== Pseudomonas aeruginosa nirN (Dihydro-heme d1 dehydrogenase) ==

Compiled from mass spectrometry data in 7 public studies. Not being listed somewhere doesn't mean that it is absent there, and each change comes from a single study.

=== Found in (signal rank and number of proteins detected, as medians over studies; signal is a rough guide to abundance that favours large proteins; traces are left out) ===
* cultured cells (Pseudomonas aeruginosa with Pseudomonas phage WCHPA-P1); no. 1000 of 3400 (1 study)
* cultured cells; no. 1200 of 3000 (5 studies, 320 to 2800)

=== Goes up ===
* Pseudomonas aeruginosa cultured in LB medium to early stationary phase; oxaborole-resistant mutant 10 vs wild type: 1.5x (n=4)